# Hsl Hormone-sensitive lipase, isoform A, Drosophila melanogaster

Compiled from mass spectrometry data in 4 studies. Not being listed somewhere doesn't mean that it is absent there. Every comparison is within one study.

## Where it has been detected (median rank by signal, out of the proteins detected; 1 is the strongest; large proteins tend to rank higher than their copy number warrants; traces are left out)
  prepupa | no. 1900 of 6900 (1 study)
  S2R+ cells | no. 2500 of 4200 (1 study)

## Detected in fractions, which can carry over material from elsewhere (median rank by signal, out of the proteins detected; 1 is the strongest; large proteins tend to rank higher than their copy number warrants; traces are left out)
  S2 cells, lipid droplets | no. 140 of 4100 (1 study)

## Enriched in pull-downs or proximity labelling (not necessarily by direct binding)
  active TurboID-Rab2 Q65L vs inactive TurboID-Rab2 S20N [streptavidin pull-downs of biotinylated proteins from flies with pan-neuronal expression of TurboID-Rab2]: quantified only in Rab2 Q65L active (n=4)